== eml1.S – Echinoderm microtubule associated protein like 1 S homeolog isoform X2 in Xenopus laevis [A0A8J0TEZ1] ==

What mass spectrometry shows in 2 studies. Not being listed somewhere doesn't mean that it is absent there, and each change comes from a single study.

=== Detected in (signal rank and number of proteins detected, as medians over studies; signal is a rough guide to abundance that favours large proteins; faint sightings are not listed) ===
• oocytes: no. 460 of 5100 (1 study)
• animal cap blastomeres: no. 480 of 740 (1 study)

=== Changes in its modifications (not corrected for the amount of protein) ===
• T42 phosphorylation (A0A8J0TEZ1): progesterone-matured Xenopus laevis oocytes injected with HA-TRIM21 mRNA; Gwl depletion vs control antibody, 4 h after germinal vesicle breakdown: quantified only in control GVBD+4h (n=5)